**Glucosyl 2-hydroxy-4-methylpentanoic acid**

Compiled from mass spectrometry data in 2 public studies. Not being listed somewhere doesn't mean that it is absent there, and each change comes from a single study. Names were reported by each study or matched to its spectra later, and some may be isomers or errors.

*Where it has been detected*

- fruit (Eriobotrya japonica); 1 study
- fruit (Prunus armeniaca); 1 study

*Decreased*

- fruit of apricot cultivar Chuanzhihong stored at 25 °C; 0.2 mmol/L sodium nitroprusside vs water control, both after 8 days of storage: 2-fold (n=3)